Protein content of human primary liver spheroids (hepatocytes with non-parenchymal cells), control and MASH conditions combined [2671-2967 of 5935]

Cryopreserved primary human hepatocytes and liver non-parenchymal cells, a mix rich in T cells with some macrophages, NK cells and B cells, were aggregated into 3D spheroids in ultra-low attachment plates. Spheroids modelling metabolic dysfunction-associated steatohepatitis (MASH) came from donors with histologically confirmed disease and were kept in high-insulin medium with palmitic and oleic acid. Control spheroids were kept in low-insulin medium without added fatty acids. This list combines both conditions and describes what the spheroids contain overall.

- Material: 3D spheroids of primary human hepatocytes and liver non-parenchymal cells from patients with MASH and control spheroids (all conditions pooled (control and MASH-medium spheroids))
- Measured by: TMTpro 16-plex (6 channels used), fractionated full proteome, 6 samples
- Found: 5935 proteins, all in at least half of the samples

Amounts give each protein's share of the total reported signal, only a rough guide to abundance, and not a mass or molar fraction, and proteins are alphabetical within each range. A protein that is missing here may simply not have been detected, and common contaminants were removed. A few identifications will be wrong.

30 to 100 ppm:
- AACS (Acetoacetyl-CoA synthetase)
- AADAT (Kynurenine/alpha-aminoadipate aminotransferase, mitochondrial)
- ABCB6 (ATP-binding cassette sub-family B member 6)
- ABRAXAS2 (BRISC complex subunit Abraxas 2)
- ACAD8 (Isobutyryl-CoA dehydrogenase, mitochondrial)
- ACOT7 (Cytosolic acyl coenzyme A thioester hydrolase)
- ACTR1B (Beta-centractin)
- ADAMTS2 (A disintegrin and metalloproteinase with thrombospondin motifs 2)
- ADD1 (Alpha-adducin)
- ADHFE1 (Hydroxyacid-oxoacid transhydrogenase, mitochondrial)
- ADIRF (Adipogenesis regulatory factor)
- AKAP1 (A-kinase anchor protein 1, mitochondrial)
- AKAP13 (A-kinase anchor protein 13)
- AKAP8 (A-kinase anchor protein 8)
- AKT1 (RAC-alpha serine/threonine-protein kinase)
- AMACR (Alpha-methylacyl-CoA racemase)
- ANP32B (Acidic leucine-rich nuclear phosphoprotein 32 family member B)
- APOD (Apolipoprotein D)
- AQR (RNA helicase aquarius)
- ARFGEF1 (Brefeldin A-inhibited guanine nucleotide-exchange protein 1)
- ARFIP2 (Arfaptin-2)
- ARHGAP35 (Rho GTPase-activating protein 35)
- ARL8A (ADP-ribosylation factor-like protein 8A)
- ARMC10 (Armadillo repeat-containing protein 10)
- ARSA (Arylsulfatase A)
- ARSD (Arylsulfatase D)
- ASPSCR1 (Tether containing UBX domain for GLUT4)
- ATE1 (Arginyl-tRNA--protein transferase 1)
- ATP5F1D (ATP synthase F(1) complex subunit delta, mitochondrial)
- BAX (Apoptosis regulator BAX)
- BGN (Biglycan)
- BROX (BRO1 domain-containing protein BROX)
- BST2 (Bone marrow stromal antigen 2)
- CAB39 (Calcium-binding protein 39)
- CADM1 (Cell adhesion molecule 1)
- CAMK1 (Calcium/calmodulin-dependent protein kinase type 1)
- CD82 (CD82 antigen)
- CD99 (CD99 antigen)
- CDC42BPA (Serine/threonine-protein kinase MRCK alpha)
- CDHR5 (Cadherin-related family member 5)
- CERS4 (Ceramide synthase 4)
- CHMP2A (Charged multivesicular body protein 2a)
- CHORDC1 (Cysteine and histidine-rich domain-containing protein 1)
- CIAO1 (Probable cytosolic iron-sulfur protein assembly protein CIAO1)
- CLEC11A (C-type lectin domain family 11 member A)
- COG5 (Conserved oligomeric Golgi complex subunit 5)
- COG8 (Conserved oligomeric Golgi complex subunit 8)
- COLEC11 (Collectin-11)
- COMMD5 (COMM domain-containing protein 5)
- COX7A2L (Cytochrome c oxidase subunit 7A2-like, mitochondrial)
- CPSF7 (Cleavage and polyadenylation specificity factor subunit 7)
- CST3 (Cystatin-C)
- CTHRC1 (Collagen triple helix repeat-containing protein 1)
- CUX1 (Protein CASP)
- CWC15 (Spliceosome-associated protein CWC15 homolog)
- CYP3A5 (Cytochrome P450 3A5)
- DAB2 (Disabled homolog 2)
- DAO (D-amino-acid oxidase)
- DARS2 (Aspartate--tRNA ligase, mitochondrial)
- DCAF8 (DDB1- and CUL4-associated factor 8)
- DDC (Aromatic-L-amino-acid decarboxylase)
- DENND10/DENND10P1 (DENN domain-containing protein 10)
- DENR (Density-regulated protein)
- DGLUCY (D-glutamate cyclase, mitochondrial)
- DHX16 (Pre-mRNA-splicing factor ATP-dependent RNA helicase DHX16)
- DIDO1 (Death-inducer obliterator 1)
- DIP2B (Disco-interacting protein 2 homolog B)
- DMD (Dystrophin)
- DNAJC1 (DnaJ homolog subfamily C member 1)
- DPM3 (Dolichol-phosphate mannosyltransferase subunit 3)
- DPP7 (Dipeptidyl peptidase 2)
- DTD1 (D-aminoacyl-tRNA deacylase 1)
- ECE1 (Endothelin-converting enzyme 1)
- ECM1 (Extracellular matrix protein 1)
- EFR3A (Protein EFR3 homolog A)
- EGLN1 (Egl nine homolog 1)
- EIF2B2 (Translation initiation factor eIF2B subunit beta)
- EIF3K (Eukaryotic translation initiation factor 3 subunit K)
- ENDOD1 (Endonuclease domain-containing 1 protein)
- F11 (Coagulation factor XI)
- FABP3 (Fatty acid-binding protein, heart)
- FAM107B (Protein FAM107B)
- FAM98B (Protein FAM98B)
- FARP2 (FERM, ARHGEF and pleckstrin domain-containing protein 2)
- FAS (Tumor necrosis factor receptor superfamily member 6)
- FCHO2 (F-BAR domain only protein 2)
- FMC1 (Protein FMC1 homolog)
- FNDC3B (Fibronectin type III domain-containing protein 3B)
- GAMT (Guanidinoacetate N-methyltransferase)
- GBA3 (Cytosolic beta-glucosidase)
- GCC2 (GRIP and coiled-coil domain-containing protein 2)
- GEMIN5 (Gem-associated protein 5)
- GHDC (GH3 domain-containing protein)
- GLA (Alpha-galactosidase A)
- GLRX (Glutaredoxin-1)
- GLTPD2 (Glycolipid transfer protein domain-containing protein 2)
- GNB2 (Guanine nucleotide-binding protein G(I)/G(S)/G(T) subunit beta-2)
- GNG5 (Guanine nucleotide-binding protein G(I)/G(S)/G(O) subunit gamma-5)
- GOLT1B (Vesicle transport protein GOT1B)
- GPD1L (Glycerol-3-phosphate dehydrogenase 1-like protein)
- GTPBP1 (GTP-binding protein 1)
- H1-10 (Histone H1.10)
- HDGFL2 (Hepatoma-derived growth factor-related protein 2)
- HEXIM1 (Protein HEXIM1)
- HLA-E (HLA class I histocompatibility antigen, alpha chain E)
- HSD3B7 (3 beta-hydroxysteroid dehydrogenase type 7)
- HSPA2 (Heat shock-related 70 kDa protein 2)
- HTT (Huntingtin)
- IBA57 (Iron-sulfur cluster assembly factor IBA57, mitochondrial)
- IFIT1 (Antiviral innate immune response effector IFIT1)
- IFIT3 (Interferon-induced protein with tetratricopeptide repeats 3)
- IGBP1 (Immunoglobulin-binding protein 1)
- ISG15 (Ubiquitin-like protein ISG15)
- ITGA2 (Integrin alpha-2)
- JPT2 (Jupiter microtubule associated homolog 2)
- KANK1 (KN motif and ankyrin repeat domain-containing protein 1)
- LARP4B (La-related protein 4B)
- LARP7 (La-related protein 7)
- LETMD1 (LETM1 domain-containing protein 1)
- LIPC (Hepatic triacylglycerol lipase)
- LIPG (Endothelial lipase)
- LPIN2 (Phosphatidate phosphatase LPIN2)
- LSM12 (Protein LSM12)
- LTBP4 (Latent-transforming growth factor beta-binding protein 4)
- LUZP1 (Leucine zipper protein 1)
- MAN1B1 (Endoplasmic reticulum mannosyl-oligosaccharide 1,2-alpha-mannosidase)
- MAP1S (Microtubule-associated protein 1S)
- MAPK3 (Mitogen-activated protein kinase 3)
- MBL2 (Mannose-binding protein C)
- MCAT (Malonyl-CoA-acyl carrier protein transacylase, mitochondrial)
- MCTS1/MCTS2 (Malignant T-cell-amplified sequence 1)
- MFF (Mitochondrial fission factor)
- MME (Neprilysin)
- MMP14 (Matrix metalloproteinase-14)
- MRPL19 (Large ribosomal subunit protein bL19m)
- MRPL21 (Large ribosomal subunit protein bL21m)
- MRPL24 (Large ribosomal subunit protein uL24m)
- MRPL3 (Large ribosomal subunit protein uL3m)
- MRPL38 (Large ribosomal subunit protein mL38)
- MRPL43 (Large ribosomal subunit protein mL43)
- MRPL48 (Large ribosomal subunit protein mL48)
- MRPS18A (Large ribosomal subunit protein mL66)
- MRTO4 (mRNA turnover protein 4 homolog)
- MTRES1 (Mitochondrial transcription rescue factor 1)
- MYD88 (Myeloid differentiation primary response protein MyD88)
- NAA10 (N-alpha-acetyltransferase 10)
- NADSYN1 (Glutamine-dependent NAD(+) synthetase)
- NAGLU (Alpha-N-acetylglucosaminidase)
- NCEH1 (Neutral cholesterol ester hydrolase 1)
- NCSTN (Nicastrin)
- NDUFAF1 (Complex I intermediate-associated protein 30, mitochondrial)
- NDUFB3 (NADH dehydrogenase [ubiquinone] 1 beta subcomplex subunit 3)
- NDUFS4 (NADH dehydrogenase [ubiquinone] iron-sulfur protein 4, mitochondrial)
- NEK9 (Serine/threonine-protein kinase Nek9)
- NEMF (Ribosome quality control complex subunit NEMF)
- NPC1 (NPC intracellular cholesterol transporter 1)
- NRBP2 (Nuclear receptor-binding protein 2)
- NRDC (Nardilysin)
- NUDT16 (U8 snoRNA-decapping enzyme)
- NUDT19 (Acyl-coenzyme A diphosphatase NUDT19)
- NUMB (Protein numb homolog)
- NUP188 (Nucleoporin NUP188)
- NUP85 (Nuclear pore complex protein Nup85)
- OSBPL9 (Oxysterol-binding protein-related protein 9)
- PABPN1 (Polyadenylate-binding protein 2)
- PARP14 (Protein mono-ADP-ribosyltransferase PARP14)
- PCNP (PEST proteolytic signal-containing nuclear protein)
- PDE4DIP (Myomegalin)
- PDLIM2 (PDZ and LIM domain protein 2)
- PEF1 (Peflin)
- PEX1 (Peroxisomal ATPase PEX1)
- PFDN1 (Prefoldin subunit 1)
- PFDN6 (Prefoldin subunit 6)
- PI4K2A (Phosphatidylinositol 4-kinase type 2-alpha)
- PIK3CB (Phosphatidylinositol 4,5-bisphosphate 3-kinase catalytic subunit beta isoform)
- PIN1 (Peptidyl-prolyl cis-trans isomerase NIMA-interacting 1)
- PIP4K2B (Phosphatidylinositol 5-phosphate 4-kinase type-2 beta)
- PIP4K2C (Phosphatidylinositol 5-phosphate 4-kinase type-2 gamma)
- PITHD1 (PITH domain-containing protein 1)
- PLD3 (5'-3' exonuclease PLD3)
- PLEKHA6 (Pleckstrin homology domain-containing family A member 6)
- PLIN5 (Perilipin-5)
- PPFIBP2 (Liprin-beta-2)
- PPM1B (Protein phosphatase 1B)
- PPP1CA (Serine/threonine-protein phosphatase PP1-alpha catalytic subunit)
- PPT1 (Palmitoyl-protein thioesterase 1)
- PRKAB2 (5'-AMP-activated protein kinase subunit beta-2)
- PRKG1 (cGMP-dependent protein kinase 1)
- PRMT5 (Protein arginine N-methyltransferase 5)
- PROX1 (Prospero homeobox protein 1)
- PRPF3 (U4/U6 small nuclear ribonucleoprotein Prp3)
- PSMF1 (Proteasome inhibitor PI31 subunit)
- PSPH (Phosphoserine phosphatase)
- PTGR3 (Prostaglandin reductase 3)
- PTTG1IP (Pituitary tumor-transforming gene 1 protein-interacting protein)
- PUM3 (Pumilio homolog 3)
- RAB12 (Ras-related protein Rab-12)
- RABGGTB (Geranylgeranyl transferase type-2 subunit beta)
- RAC1 (Ras-related C3 botulinum toxin substrate 1)
- RAD23A (UV excision repair protein RAD23 homolog A)
- RARRES2 (Retinoic acid receptor responder protein 2)
- RBM10 (RNA-binding protein 10)
- RILP (Rab-interacting lysosomal protein)
- RIPK1 (Receptor-interacting serine/threonine-protein kinase 1)
- RNF114 (E3 ubiquitin-protein ligase RNF114)
- RPS6KA1 (Ribosomal protein S6 kinase alpha-1)
- RRAGC/RRAGD (Ras-related GTP-binding protein C)
- RRS1 (Ribosome biogenesis regulatory protein homolog)
- RTN1 (Reticulon-1)
- RUSF1 (RUS family member 1)
- S100A16 (Protein S100-A16)
- SBF1 (Myotubularin-related protein 5)
- SCAF4 (SR-related and CTD-associated factor 4)
- SCO2 (Protein SCO2 homolog, mitochondrial)
- SCRN2 (Secernin-2)
- SDC1 (Syndecan-1)
- SDC2 (Syndecan-2)
- SDHAF2 (Succinate dehydrogenase assembly factor 2, mitochondrial)
- SERPINA10 (Protein Z-dependent protease inhibitor)
- SF1 (Splicing factor 1)
- SH3BP1 (SH3 domain-binding protein 1)
- SKIC2 (Superkiller complex protein 2)
- SLC22A1 (Solute carrier family 22 member 1)
- SLC25A17 (Peroxisomal membrane protein PMP34)
- SLC25A22 (Mitochondrial glutamate carrier 1)
- SLC27A3 (Long-chain fatty acid transport protein 3)
- SLC35C1 (GDP-fucose transporter 1)
- SLC7A2 (Cationic amino acid transporter 2)
- SLMAP (Sarcolemmal membrane-associated protein)
- SMARCA1 (SWI/SNF-related matrix-associated actin-dependent regulator of chromatin subfamily A member 1)
- SMARCA5 (SWI/SNF-related matrix-associated actin-dependent regulator of chromatin subfamily A member 5)
- SMARCE1 (SWI/SNF-related matrix-associated actin-dependent regulator of chromatin subfamily E member 1)
- SMG1 (Serine/threonine-protein kinase SMG1)
- SMOC1 (SPARC-related modular calcium-binding protein 1)
- SNAP23 (Synaptosomal-associated protein 23)
- SNRPB2 (U2 small nuclear ribonucleoprotein B'')
- SNX12 (Sorting nexin-12)
- SNX3 (Sorting nexin-3)
- SOWAHC (Ankyrin repeat domain-containing protein SOWAHC)
- SQLE (Squalene monooxygenase)
- SRC (Proto-oncogene tyrosine-protein kinase Src)
- SRRM1 (Serine/arginine repetitive matrix protein 1)
- SRSF9 (Serine/arginine-rich splicing factor 9)
- STUB1 (E3 ubiquitin-protein ligase CHIP)
- STX12 (Syntaxin-12)
- STX7 (Syntaxin-7)
- STX8 (Syntaxin-8)
- SUN1 (SUN domain-containing protein 1)
- SUPT6H (Transcription elongation factor SPT6)
- SYMPK (Symplekin)
- TACC2 (Transforming acidic coiled-coil-containing protein 2)
- TAP1 (Antigen peptide transporter 1)
- TARDBP (TAR DNA-binding protein 43)
- TBC1D17 (TBC1 domain family member 17)
- TBC1D9B (TBC1 domain family member 9B)
- TBCC (Tubulin-specific chaperone C)
- TBL1XR1 (F-box-like/WD repeat-containing protein TBL1XR1)
- TBL3 (Transducin beta-like protein 3)
- TCAF2 (TRPM8 channel-associated factor 2)
- TCEA1 (Transcription elongation factor A protein 1)
- TGFB1I1 (Transforming growth factor beta-1-induced transcript 1 protein)
- THOC2 (THO complex subunit 2)
- TMEM119 (Transmembrane protein 119)
- TMEM30A (Cell cycle control protein 50A)
- TMEM41B (Transmembrane protein 41B)
- TMEM53 (Transmembrane protein 53)
- TMEM63A (Mechanosensitive cation channel TMEM63A)
- TNFAIP2 (Tumor necrosis factor alpha-induced protein 2)
- TNPO3 (Transportin-3)
- TOMM5 (Mitochondrial import receptor subunit TOM5 homolog)
- TPMT (Thiopurine S-methyltransferase)
- TRA2B (Transformer-2 protein homolog beta)
- TRABD (TraB domain-containing protein)
- TRAPPC3 (Trafficking protein particle complex subunit 3)
- TRIM47 (E3 ubiquitin-protein ligase TRIM47)
- TRIP6 (Thyroid receptor-interacting protein 6)
- TSFM (Elongation factor Ts, mitochondrial)
- UBE3A (Ubiquitin-protein ligase E3A)
- UBTF (Nucleolar transcription factor 1)
- UFSP2 (Ufm1-specific protease 2)
- UPF2 (Regulator of nonsense transcripts 2)
- UROD (Uroporphyrinogen decarboxylase)
- VAMP7 (Vesicle-associated membrane protein 7)
- VAMP8 (Vesicle-associated membrane protein 8)
- VCPIP1 (Deubiquitinating protein VCPIP1)
- VKORC1 (Vitamin K epoxide reductase complex subunit 1)
- VPS16 (Vacuolar protein sorting-associated protein 16 homolog)
- VPS35L (VPS35 endosomal protein-sorting factor-like)
- WDR12 (Ribosome biogenesis protein WDR12)
- WDR18 (WD repeat-containing protein 18)
- WDR26 (WD repeat-containing protein 26)
- WDR44 (WD repeat-containing protein 44)
- WDR82 (WD repeat-containing protein 82)
- XYLB (Xylulose kinase)
- YLPM1 (YLP motif-containing protein 1)
- ZFR (Zinc finger RNA-binding protein)
- ZNF207 (BUB3-interacting and GLEBS motif-containing protein ZNF207)